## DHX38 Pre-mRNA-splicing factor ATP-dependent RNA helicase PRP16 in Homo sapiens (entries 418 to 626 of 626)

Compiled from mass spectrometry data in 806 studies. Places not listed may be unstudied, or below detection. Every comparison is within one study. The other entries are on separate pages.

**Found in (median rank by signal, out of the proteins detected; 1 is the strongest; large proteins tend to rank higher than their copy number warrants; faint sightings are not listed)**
  colorectal cancer organoids | no. 3200 of 6300 (2 studies, 2400 to 4000)
  WaGa cells (Homo sapiens with Merkel cell polyomavirus) | no. 2600 of 4200 (1 study)
  iPSC-derived cortical neurons | no. 3000 of 5500 (2 studies, 3000 to 3100)
  induced neurons | no. 3600 of 7600 (3 studies, 3000 to 3900)
  valve interstitial cells | no. 3600 of 7600 (1 study)
  intestinal organoid monolayers (Homo sapiens with microbial community) | no. 3300 of 6300 (1 study)
  bone marrow mesenchymal stromal cells | no. 3200 of 5800 (1 study)
  HFF-1 cells (Homo sapiens with Human betaherpesvirus 5) | no. 3000 of 5100 (1 study)
  pancreatic tumor | no. 3800 of 8200 (2 studies, 3500 to 4100)
  OV231 cells | no. 3500 of 7200 (1 study)
  ME-1 cells | no. 3200 of 5800 (1 study)
  LX-2 cells | no. 3600 of 7300 (2 studies, 2800 to 4400)
  CCRF-CEM cells | no. 2500 of 3600 (1 study)
  Capan-2 cells | no. 2900 of 4900 (1 study)
  oral squamous cell carcinoma | no. 2800 of 4600 (1 study)
  aortic endothelial cells | no. 3900 of 8600 (1 study)
  nasal epithelium ALI culture (Homo sapiens with Severe acute respiratory syndrome coronavirus 2) | no. 2800 of 4300 (1 study)
  liver | no. 3200 of 5800 (4 studies, 3200 to 3300)
  QBI-293 cells | no. 3500 of 7000 (1 study)
  DU145 cells | no. 3300 of 6200 (2 studies, 2600 to 4000)
  HPAF-II cells | no. 3000 of 4900 (1 study)
  kidney tubulointerstitium | no. 3500 of 6800 (1 study)
  metastatic pancreatic ductal adenocarcinoma tumor | no. 3500 of 7000 (1 study)
  PANC-1 cells | no. 3600 of 7200 (4 studies, 1800 to 4100)
  KCNR cells | no. 4000 of 8700 (1 study)
  MNT-1 cells | no. 3200 of 5800 (2 studies, 2400 to 4100)
  HCC1937 cells | no. 2700 of 4100 (1 study)
  lung endothelial cells | no. 4000 of 8500 (1 study)
  SNU-387 cells | no. 3400 of 6300 (2 studies, 2300 to 4600)
  pancreas | no. 3400 of 6200 (3 studies, 3200 to 3900)
  SW1463 cells | no. 4000 of 8600 (1 study)
  iPSC-derived cardiomyocyte differentiation culture | no. 2900 of 4400 (1 study)
  monocyte-derived macrophages | no. 3300 of 5800 (4 studies, 2600 to 3800)
  iPSC-derived neurons | no. 3600 of 6900 (5 studies, 1700 to 4700)
  kidney endothelial cells | no. 4100 of 8500 (1 study)
  iPSC-derived cardiomyocytes | no. 3600 of 6500 (3 studies, 2200 to 3900)
  CD8+ CAR-T cells | no. 3500 of 6400 (1 study)
  tonsil | no. 3100 of 5000 (1 study)
  IGROV1 cells | no. 3200 of 5200 (1 study)
  cardiac endothelial cells | no. 4100 of 8400 (1 study)
  intestinal epithelial cell monolayers | no. 3300 of 5500 (1 study)
  colorectal tumor | no. 4100 of 8000 (2 studies, 4000 to 4200)
  pancreatic islets | no. 3100 of 4700 (3 studies, 2100 to 3600)
  Huh7 xenograft tumor (Homo sapiens with Mus musculus) | no. 3000 of 4400 (1 study)
  NCI-H23 cells | no. 3500 of 6100 (2 studies, 2100 to 5000)
  DLD-1 cells | no. 3700 of 6600 (5 studies, 1500 to 4500)
  dermal fibroblasts | no. 3600 of 6200 (4 studies, 2400 to 4900)
  SK-N-BE(2)-C cells | no. 3200 of 4700 (1 study)
  enteroids | no. 3700 of 6300 (1 study)
  LNCaP cells | no. 3700 of 6300 (5 studies, 2700 to 4100)
  lung adenocarcinoma cells | no. 3900 of 7100 (2 studies, 1900 to 5900)
  brain microvascular endothelial cells | no. 3400 of 5300 (3 studies, 2800 to 3600)
  liver endothelial cells | no. 4300 of 8400 (1 study)
  HBEC3-KT cells | no. 3200 of 4600 (1 study)
  adrenal gland | no. 4000 of 6900 (2 studies, 3700 to 4300)
  NCI-H292 cells | no. 3700 of 6000 (1 study)
  endothelial colony forming cells | no. 4400 of 8300 (1 study)
  blastocyst | no. 3700 of 5800 (1 study)
  granulosa cells | no. 3700 of 5700 (1 study)
  pleura | no. 3700 of 5500 (1 study)
  brain | no. 3900 of 6300 (1 study)
  blood outgrowth endothelial cells | no. 4500 of 8300 (1 study)
  iPSC-derived retinal pigment epithelium | no. 4300 of 7600 (1 study)
  EGI-1 cells | no. 3800 of 5800 (1 study)
  differentiated neural progenitor cells | no. 3800 of 5900 (1 study)
  cholangiocytes | no. 4300 of 7500 (1 study)
  mammary xenograft tumor (Homo sapiens with Mus musculus) | no. 4600 of 8100 (1 study)
  skin organoid epidermis | no. 4300 of 7100 (1 study)
  jejunal enterocytes | no. 4000 of 6200 (1 study)
  PEO1 cells | no. 4100 of 6300 (1 study)
  NCI-H660 cells | no. 5100 of 9500 (1 study)
  prefrontal cortex | no. 4900 of 8500 (1 study)
  IMR-90 cells | no. 4600 of 7500 (1 study)
  kidney | no. 4200 of 6400 (1 study)
  jejunal mucosa | no. 4300 of 6400 (1 study)
  liver metastasis | no. 4500 of 7000 (1 study)
  iPSC-derived midbrain dopaminergic neurons | no. 4400 of 6800 (2 studies, 3900 to 5000)
  jejunal enteroids | no. 4400 of 6700 (1 study)
  patient-derived tumoroids | no. 4400 of 6600 (1 study)
  pericytes | no. 4400 of 6500 (1 study)
  retinal pigment epithelium | no. 4600 of 7100 (1 study)
  microglia | no. 4600 of 7200 (1 study)
  breast tumor | no. 4500 of 6700 (1 study)
  pericytes (Homo sapiens with Human immunodeficiency virus 1 with Severe acute respiratory syndrome coronavirus 2) | no. 4500 of 6500 (1 study)
  pericytes (Homo sapiens with Severe acute respiratory syndrome coronavirus 2) | no. 4500 of 6500 (1 study)
  iPSC-derived macrophages | no. 5800 of 9100 (1 study)

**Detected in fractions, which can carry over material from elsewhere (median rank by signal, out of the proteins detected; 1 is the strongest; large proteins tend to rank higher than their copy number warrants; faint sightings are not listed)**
  Huh7 cells, nucleus | no. 450 of 4200 (1 study)
  fibroblasts, nucleus | no. 660 of 6600 (1 study)
  fibroblasts, nucleus (Homo sapiens with Murine respirovirus) | no. 670 of 6600 (1 study)
  Huh7 cells, cytoplasm | no. 950 of 5700 (1 study)
  HEK293 cells, chromatin | no. 970 of 4500 (1 study)
  naive pluripotent stem cells, chromatin | no. 1200 of 5600 (1 study)
  BEAS-2B cells, nucleus | no. 1000 of 3600 (1 study)
  fibroblasts, cytosol (Homo sapiens with Murine respirovirus) | no. 1500 of 5900 (1 study)
  fibroblasts, cytosol | no. 1600 of 6100 (1 study)
  K562 cells, NP-40-soluble fraction | no. 1600 of 5400 (1 study)

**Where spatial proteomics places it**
  nucleus | U2OS cells, NCI-H1568 cells, NCI-H1975 cells, NCI-H2009 cells, NCI-H727 cells, Flp-In 293 cells, iNeurons
  nucleosol | HCC827 cells, MCF7 cells, NCI-H322 cells

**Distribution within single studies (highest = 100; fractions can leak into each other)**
  BT-20 cells 100, SUM149PT cells 81, HCC38 cells 69, MCF7 cells 66, down to MDA-MB-157 cells 54
  RKO cells 100, induced pluripotent stem cells 51, HT-29 cells 49
  OCI-AML2 cells 100, NB4 cells 100, PL-21 cells 98, HEL92.1.7 cells 96, down to ME-1 cells 29
  RPMI-7951 cells 100, A375 cells 96, SK-MEL-1 cells 80, G-361 cells 69, down to SK-MEL-3 cells 48
  SU.86.86 cells 100, KYSE-270 cells 92, TT cells 59, COR-L24 cells 32
  SK-N-AS cells 100, HEK293T cells 73, CAL-33 cells 72, Jurkat cells 43
  HepG2 cells 100, Huh7 cells 77, HLF cells 76, HuH-1 cells 68, down to SNU-387 cells 28
  SK-MEL-147 cells 100, NCI-H2030 cells 98, SK-MEL-2 cells 86, NCI-H1975 cells 84, down to Jurkat cells 39
  MIA PaCa-2 cells 100, Panc 10.05 cells 98, SW1990 cells 95, PANC-1 cells 83, down to HPAC cells 40
  HepG2 cells 100, Huh7 cells 78, HLF cells 76, HuH-1 cells 68, down to SNU-387 cells 28

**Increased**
  crude chromatin fraction of human HEK293 cells | heat shock vs control | 2.1-fold (n=3)
  crude chromatin fraction of human HEK293 cells | heat shock followed by recovery vs control | 2.1-fold (n=3)
  human induced pluripotent stem cells 201B7 vs human dermal fibroblasts HDF1388 in culture | iPSC 201B7 vs parental dermal fibroblasts | 1.7-fold (n=3)
  human K029A melanoma cells | chronic BRAF-inhibitor resistant vs parental, both DMSO-treated | 1.9-fold (n=3)
  iPSC-derived kidney organoids at day 25 of differentiation | hypoxia (1% O2, 48 h) then 5-day normoxic recovery vs normoxia at day 25 | 1.6-fold (n=4)
  liver tissue from patients with hepatocellular carcinoma | hepatocellular carcinoma tumor vs adjacent non-tumor tissue | 1.7-fold (n=124)
  cytosolic fraction of human MB135 myoblasts with inducible PABPN1 Ala16 | doxycycline-induced expanded PABPN1 (Ala16) vs vehicle | 1.5-fold (n=3)
  human MDA-MB-231 breast cancer cells | actinomycin D (18 h) vs untreated | 1.6-fold (n=5)
  human MDA-MB-231 breast cancer cells | CX-5461 (18 h) vs untreated | 1.5-fold (n=5)
  human MDA-MB-231 breast cancer cells | BMH-21 (18 h) vs untreated | 1.6-fold (n=5)
  human RD embryonal rhabdomyosarcoma cells | STAU1 knockdown vs control | 1.5-fold (n=3)
  full-thickness skin biopsies from leg wounds of healthy older adults | 2 days after wounding vs 1 day after wounding | 1.9-fold (n=14)
  full-thickness skin biopsies from leg wounds of healthy older adults | 7 days after wounding vs 1 day after wounding | 1.5-fold (n=14)
  human SW620 colorectal adenocarcinoma cells vs human SW480 colorectal adenocarcinoma cells | SW620 vs SW480 cells | 1.7-fold (n=3)

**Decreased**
  human 22Rv1 prostate cancer cells | PeS-9 (4 µM, 4 h) vs DMSO vehicle | 1.5-fold (n=3)
  human 22Rv1 prostate cancer cells | PeS-9 (4 µM, 48 h) vs DMSO vehicle | 1.5-fold (n=3)
  human 22Rv1 prostate cancer cells vs human RWPE-1 benign prostate epithelial cells | 22Rv1 prostate cancer cells vs benign RWPE-1 cells, both in MEM | 1.7-fold (n=3)
  10-week cortical organoids differentiated from human induced pluripotent stem cells vs human induced pluripotent stem cells (UCLiOO017-A-1 line) | cortical organoids (IDMA medium) vs undifferentiated iPSCs | 2.1-fold (n=3)
  10-week cortical organoids differentiated from human induced pluripotent stem cells vs human induced pluripotent stem cells (UCLiOO017-A-1 line) | cortical organoids (BrainPhys medium) vs undifferentiated iPSCs | 5.5-fold (n=3)
  human neocortex-derived neuroepithelial stem cell cultures | 120 days of differentiation vs undifferentiated stem cells | 1.6-fold (n=2)
  human HEK293T cells | cysteine-free medium vs complete medium (24 h) | 1.8-fold (n=4)
  CD34-positive hematopoietic stem cells from mobilized peripheral blood of healthy donors, expanded in vitro | 14 days on 3D PDMS scaffolds vs day 0 | 1.7-fold (n=4)
  human HT-1080 fibrosarcoma cells | miR-940 overexpression vs control pre-miR transfection | 2.4-fold (n=4)
  human hTERT RPE-1 retinal pigment epithelial cells | ionizing radiation-induced senescence vs proliferating cells | 2.3-fold (n=4)
  proliferative early-passage human IMR90 lung fibroblasts | DMAG-17 (3 days) vs untreated | 2.9-fold (n=3)
  proliferative early-passage human IMR90 lung fibroblasts | serum starvation (0.01% FBS, 1 day) vs complete medium | 1.6-fold (n=3)
  human iPSC-derived NGN2-induced glial-free excitatory neurons (igNeurons) differentiated from iPSCs | 9 days of differentiation vs undifferentiated iPSCs | 3.3-fold (n=3)
  human iPSC-derived cardiomyocytes | day 60 vs day 5 of maturation, cTnC D65A mutant | 1.8-fold (n=3)
  human KOLF2.1J iPSCs differentiated into neurons in culture | day 14 of neuronal differentiation vs undifferentiated iPSCs | 1.8-fold (n=5)
  human KOLF2.1J iPSCs differentiated into neurons in culture | day 21 of neuronal differentiation vs undifferentiated iPSCs | 1.8-fold (n=5)
  human KOLF2.1J iPSCs differentiated into neurons in culture | day 28 of neuronal differentiation vs undifferentiated iPSCs | 1.9-fold (n=5)
  human LNCaP prostate cancer cells vs human RWPE-1 benign prostate epithelial cells | LNCaP prostate cancer cells vs benign RWPE-1 cells, both in MEM | 1.6-fold (n=3)
  human MDA-MB-231 breast cancer cells | palbociclib (7 days) vs DMSO, in serum-containing medium | 1.9-fold (n=2)
  human MDA-MB-231 breast cancer cells | palbociclib (7 days) vs DMSO, serum-free medium for the last 24 h | 1.8-fold (n=3)
  primary human myotubes differentiated in culture from skeletal muscle myoblasts in serum-free medium | day 10 vs day 1 of differentiation, with IGF1 | 2.5-fold (n=4)
  human PC3 prostate cancer cells vs human RWPE-1 benign prostate epithelial cells | PC3 prostate cancer cells vs benign RWPE-1 cells, both in MEM | 2-fold (n=3)
  human PC-3 prostate cancer cells | β-boswellic acid (50 µM, 48 h) vs untreated | 1.5-fold (n=3)
  human ReNcell neural stem cells differentiated into neurons | day 8 vs day 0 of neuronal induction, 2D culture | 1.5-fold (n=2)
  human ReNcell neural stem cells differentiated into neurons | day 18 vs day 0 of neuronal induction, 2D culture | 1.6-fold (n=2)
  human SH-SY5Y neuroblastoma cells | FT671 vs DMSO, undifferentiated | 1.5-fold (n=3)
  human SUM159 breast cancer cells | MZ1-resistant vs parental | 2-fold (n=4)
  human WI-38 fibroblast cells | aging vs control | 2-fold

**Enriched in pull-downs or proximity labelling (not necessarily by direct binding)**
  streptavidin pull-downs from human 16HBE bronchial epithelial cells | CAR-BirA BioID vs control construct | 8.1-fold (n=4)
  immunoprecipitates from human 59M ovarian cancer cells | anti-PP4C vs IgG, control shRNA | quantified only in ctrl PP4C IP (n=3)
  streptavidin pull-downs of biotinylated proteins from human AD-293 cells transiently expressing BirA* fusions, grown with biotin | BirA*-TLK2 pull-down vs BirA* alone | 2.8-fold (n=9)
  streptavidin pull-downs of biotinylated proteins from human AGS cells expressing TurboID | PRPF31-TurboID pull-down vs vector control | quantified only in PRPF31 bait (n=2, technical repeats)
  co-immunoprecipitates from transfected human cells | IL-23alpha co-IP vs empty vector, both UV-irradiated | 2-fold (n=3)
  immunoprecipitates from cultured human cells carrying a control Renilla sgRNA | DHX15 pull-down vs control IgG | quantified only in DHX15 IP (n=3)
  BioID streptavidin pull-downs of BirA*-ARGLU1 from human Flp-In T-REx 293 cells vs streptavidin pull-downs of BirA* control from human Flp-In T-REx 293 cells | BirA*-ARGLU1 pull-down vs BirA* alone, both vehicle-treated | 45-fold (n=2)
  streptavidin BioID pull-downs from human HEK293 T-REx Flp-In cells | BirA*-METTL3 (N-terminal) pull-down vs BirA* alone | 2.7-fold (n=4)
  BioID proximity-labeling pull-downs from human Flp-In T-REx 293 cells | BirA-ADAR1 p110 EAA mutant vs BirA-GFP, untreated | quantified only in p110 EAA untreated (n=3)
  BioID proximity-labeling pull-downs from human Flp-In T-REx 293 cells | BirA-ADAR1 p110 EAA mutant vs BirA-GFP, both interferon alpha 2a treated | quantified only in p110 EAA IFN (n=3)
  BioID proximity-labeling pull-downs from human Flp-In T-REx 293 cells | BirA-ADAR1 p110 EAA mutant vs BirA-GFP, both poly(I:C) treated | quantified only in p110 EAA poly(I:C) (n=3)
  lncRNA RAP-MS pull-downs from human foreskin fibroblasts lytically infected with HCMV Toledo | RNA4.9 sense probe vs antisense probe | quantified only in RNA4.9 sense (n=2)
  streptavidin pull-downs of biotinylated proteins from human HEK293 Flp-In T-REx cells expressing FLAG-TurboID constructs | full-length RNPS1-TurboID vs NLS-TurboID control | 6.1-fold (n=4)
  streptavidin pull-downs of biotinylated proteins from human HEK293 Flp-In T-REx cells expressing FLAG-TurboID constructs | RNPS1 C-terminal deletion-TurboID vs NLS-TurboID control | 2.5-fold (n=4)
  streptavidin pull-downs of biotinylated proteins from human HEK293 Flp-In T-REx cells expressing Myc-UltraID constructs | full-length RNPS1-UltraID vs NLS-UltraID control | quantified only in RNPS1 full-length (n=4)
  anti-FLAG pull-downs from human HEK293 cells stably expressing FLAG-HA-tagged proteins | KAT6A wild-type pull-down vs GFP alone | quantified only in KAT6A wild-type (n=2)
  anti-FLAG pull-downs from human HEK293 cells stably expressing FLAG-HA-tagged proteins | KAT6A WH1 KQ-AA mutant pull-down vs GFP alone | quantified only in KAT6A WH1 mutant (n=3)
  streptavidin pull-downs from human HEK293 cells | tLT330-BirA*Flag pull-down vs BirA*Flag alone | 3.3-fold (n=3)
  streptavidin pull-downs from human 293T cells expressing TurboID | TurboID-FOXN4 pull-down vs TurboID alone | 3.2-fold (n=3)
  streptavidin pull-downs of biotinylated proteins from live human HEK293T cells expressing APEX2 constructs | APEX2-lamin A fusion vs free APEX2 | 6-fold (n=4)
  streptavidin pull-downs from paraformaldehyde-fixed human HEK293T cells expressing lamin A, labelled in trans with scFv-APEX2 | SunTag-lamin A vs untagged lamin A | 3.6-fold (n=3)
  native mononucleosome chromatin immunoprecipitates from human HEK293T cells | VPS72 antibody IP vs GFP antibody IP | quantified only in VPS72 IP (n=2)
  anti-menin immunoprecipitation from human Hs 578T cells | anti-menin IP vs beads without antibody | quantified only in Menin IP (n=3)
  GFP-Trap pull-downs from human hTERT-RPE1 cells stably expressing GFP-WDFY2 vs GFP-Trap pull-downs from human hTERT-RPE1 cells stably expressing GFP | GFP-WDFY2 pull-down vs GFP alone | quantified only in GFP-WDFY2 (n=3)
  BAR pull-downs from human MCF7 cells | ERα BAR vs no-primary-antibody control | 6.7-fold (n=3)
  streptavidin pull-downs of biotinylated proteins from human MRC-5/hTERT lung fibroblasts expressing TurboID fusions | IRF9-TurboID vs TurboID-GFP, both with IFN-α2 for 120 min | 4.2-fold (n=3)
  streptavidin pull-downs from human U2OS cell lines stably expressing TurboID constructs | TurboID-PML wild type vs TurboID alone, both with arsenic trioxide | 14-fold (n=3)

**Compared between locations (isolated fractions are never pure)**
  Homo sapiens | blood outgrowth endothelial cells vs umbilical vein endothelial cells, both untreated | 1.7-fold lower (n=3)
  Homo sapiens CD4+ T cells | nucleus vs cytosol, resting cells | 1.9-fold higher (n=3)
  Homo sapiens cultured cells | nucleus vs cytoplasm in mock-infected cells | 1.7-fold higher (n=4)
  Homo sapiens | fibroblasts vs iPSCs | 1.3-fold lower (n=3)
  Homo sapiens foreskin fibroblasts | nuclear vs cytoplasmic fraction, mock-infected | 1.6-fold higher (n=3)
  Homo sapiens HEK293F cells | nuclear fraction vs cytoplasmic fraction | 3.6-fold higher (n=4)
  human HEK293T cells expressing cleavable epitope-tagged REEP5 | microsomes vs cell lysate | 1.4-fold lower (n=3)
  human HEK293T cells expressing cleavable epitope-tagged SEC61b | microsomes vs cell lysate | 1.3-fold lower (n=3)
  Homo sapiens | HepG2 cells vs PH5CH hepatocytes | 1.5-fold higher (n=3)
  Homo sapiens | liver sinusoidal endothelial cells vs hepatocytes | 3.2-fold higher (n=3)
  human neural stem cells | nucleus vs whole cell input | 1.5-fold higher (n=4)
  Homo sapiens | hSYN1::dTomato+ neurons vs SOX2::EGFP+ progenitors at day 40 | 1.3-fold higher (n=3)
  Homo sapiens | ductal organoids vs exocrine tissue | 2.7-fold lower (n=2)
  Homo sapiens | RKO cells vs iPSCs | 1.9-fold higher (n=3)
  Homo sapiens | SCC-25 cells vs HSC-6 cells | 1.8-fold higher (n=3)

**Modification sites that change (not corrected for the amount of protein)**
  K149 acetylation (Q92620): human HAP1 cells | MS-275 (3 µM, 24 h) vs untreated | 1.4-fold lower (n=3)
  S1194 phosphorylation (Q92620): human BL-2 Burkitt lymphoma cells | 30 min anti-IgM stimulation vs unstimulated, both with DMSO solvent | 1.4-fold lower (n=2)
  S1194 phosphorylation (Q92620): human PANC-1 pancreatic carcinoma cells | vvDD-IL2 vaccinia virus infection vs mock | 2.8-fold lower (n=4)
  S1194 phosphorylation (Q92620): human retinal pigment epithelial cells | USP7 inhibitor (2 h) vs untreated | 2-fold higher (n=3)
  S1194 phosphorylation (Q92620): human retinal pigment epithelial cells | USP7 inhibitor (4 h) vs untreated | 2.4-fold higher (n=2)
  S1194 phosphorylation (Q92620): human retinal pigment epithelial cells | okadaic acid vs untreated | 4-fold higher (n=3)
  S1194 phosphorylation (Q92620): human RPE1 epithelial cells | DYRK1B-SFB overexpression (doxycycline, 36 h) vs DYRK1B control line | 1.5-fold lower (n=2)
  S1198 phosphorylation (Q92620): human retinal pigment epithelial cells | USP7 inhibitor (2 h) vs untreated | 1.4-fold higher (n=3)
  S1198 phosphorylation (Q92620): human retinal pigment epithelial cells | USP7 inhibitor (4 h) vs untreated | 2.2-fold higher (n=2)
  S1198 phosphorylation (Q92620): human retinal pigment epithelial cells | okadaic acid vs untreated | 3.7-fold higher (n=3)
  S188 phosphorylation (Q92620): human PANC-1 pancreatic carcinoma cells | vvDD-IL2 vaccinia virus infection vs mock | 1.7-fold lower (n=4)
  S199 phosphorylation (Q92620): human PANC-1 pancreatic carcinoma cells | vvDD-IL2 vaccinia virus infection vs mock | 1.3-fold lower (n=4)
  S232 phosphorylation (Q92620): human DLD-1 cells | 10% serum (10 min) vs untreated | 12-fold higher (n=4)
  S234 phosphorylation (Q92620): human retinal pigment epithelial cells | USP7 inhibitor (4 h) vs untreated | 1.4-fold higher (n=2)
  S234 phosphorylation (Q92620): human retinal pigment epithelial cells | okadaic acid vs untreated | 1.6-fold higher (n=3)
  T287 phosphorylation (Q92620): human PANC-1 pancreatic carcinoma cells | vvDD-IL2 vaccinia virus infection vs mock | 1.9-fold lower (n=4)
  Y222 phosphorylation (Q92620): human cardiac myocytes (HCM) in culture | 10% serum (10 min) vs untreated | 6.8-fold lower (n=4)